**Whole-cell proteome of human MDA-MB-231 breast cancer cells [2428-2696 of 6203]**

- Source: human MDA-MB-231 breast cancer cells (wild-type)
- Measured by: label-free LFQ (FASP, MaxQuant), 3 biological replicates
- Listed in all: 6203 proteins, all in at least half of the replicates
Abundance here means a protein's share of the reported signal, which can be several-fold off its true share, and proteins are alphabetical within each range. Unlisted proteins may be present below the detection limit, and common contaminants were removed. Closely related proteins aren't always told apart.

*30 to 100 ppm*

- ABHD11
- ACP2
- ACTR1B
- ADISSP
- AGFG1
- AMPD3
- ANAPC1
- AP3M1
- ARGLU1
- ATG3
- BMS1
- CA13
- CDK6
- CHLSN
- CPSF7
- CSPG4
- CTNNBL1
- CUL3
- CWC27
- DDRGK1
- DNAJC13
- DYNLT1
- EBF2/EBF3/EBF1
- ELMO2
- EMG1
- EPHB2
- ERBIN
- FAM136A
- GBP2
- GOPC
- IKBKG
- IMPDH1
- IQSEC2
- KCTD12
- KDM2A
- KEAP1
- LAMTOR3
- LANCL2
- LINC01560
- LOC400499
- LSM5
- LUZP1
- MACROD1
- MAPKAPK2
- MAPKAPK3
- MECP2
- MFF
- MGST1
- MMGT1
- MRPS14
- MRPS18B
- MYO9B
- NAPRT
- NDUFAB1
- NENF
- NIP7
- NUP43
- OSTF1
- PACS1
- PAPOLA
- PARP4
- PCBD1
- PDCL3
- PDPR
- PHC2
- PHF3
- PIGS
- POLE3
- PPP1R2/PPP1R2B
- PPWD1
- PSIP1
- RAB22A
- RAB5B
- RANBP3
- RBM10
- RBM12B
- RETREG3
- RNF20
- RNF31
- RRAGA
- SAR1B
- SCLY
- SETD7
- SIGMAR1
- SLTM
- SNAP23
- SRRM1
- SRSF4
- STXBP3
- THEM6
- THUMPD1
- TMEM30A
- TNS3
- TP53BP1
- TRAM1
- TRIM56
- TUBGCP3
- UTP18
- UTP4
- VKORC1L1
- VPS45
- WBP11
- WDR75
- WNK3
- XPO4
- YIPF3
- YTHDF3
- ZC3H14
- ZNF326

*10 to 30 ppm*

- AAAS
- ACBD6
- ACOX1
- ADO
- AJUBA
- AKAP8
- AKAP8L
- AKT1
- AKT1S1
- ARAP1
- ARHGEF7
- ASCC3
- ATP6AP1
- ATP6V0D1
- ATP6V1D
- ATP6V1F
- ATP6V1H
- BTAF1
- CARD19
- CASP3
- CAV2
- CC2D1A
- CD276
- CD46
- CDC27
- CDKN2AIP
- CEP55
- CFDP1
- CHCHD2/CHCHD2P9
- CHCHD4
- COA7
- CSF1
- CTBP2
- DAGLB
- DCAF1
- DCTN4
- DCUN1D1
- DHPS
- DHX16
- DIP2B
- DIS3L2
- DNAJA3
- DNAJB6
- DNAJC11
- DNAJC5
- DPYD
- DR1
- DYNLL1
- EXOSC2
- FAM107B
- FKBP5
- FN3KRP
- FNBP1
- FYCO1
- GDF15
- GLRX
- GNB4
- GOLGA3
- GSTZ1
- IDH3G
- IFI35
- IK
- ILKAP
- IPO8
- ISOC2
- LIG1
- LMO7
- LPCAT2
- LRCH4
- LSG1
- LSM1
- LTN1
- LYPLA2
- LYPLAL1
- MIA2
- MRPL13
- MRPL46
- MRPL47
- MT-ATP6
- MTA1
- MYO1E
- NAPG
- NCDN
- NCOA5
- NDUFA6
- NDUFAF3
- NDUFAF4
- NDUFS4
- NDUFS5
- NDUFS7
- NDUFS8
- NEDD4L
- NEDD8-MDP1
- NES
- NIPSNAP1
- NOP16
- NOSIP
- NUDCD2
- NUMB
- PIK3R4
- PLSCR1
- PMM2
- POLR2C
- POLR2E
- PPIL4
- PPP1R9B
- PPP6R1
- PRC1
- PRKAG1
- PRKCD
- PRKRA
- PRMT3
- PRP4K
- PSME4
- PSMF1
- PTDSS1
- PXK
- QSOX1
- RACGAP1
- RALB
- RAPGEF6
- RBM27
- RBM34
- RFC3
- RGS10
- RIF1
- RIPOR1
- RNPS1
- RPS6KA1
- RTF1
- SDF4
- SEH1L
- SLAIN2
- SLC12A4
- SLC30A7
- SLC35B2
- SLC37A2
- SLC38A1
- SMG1
- SPRY4
- STEAP3
- STX4
- TELO2
- TMX3
- TP53BP2
- TRMT6
- TXNRD2
- UAP1L1
- UBAP2
- UBE2V2
- UBE4B
- UBXN7
- UGCG
- UQCC2
- URB2
- VPS33A
- VRK1
- YRDC
- ZFPL1
- ZRANB2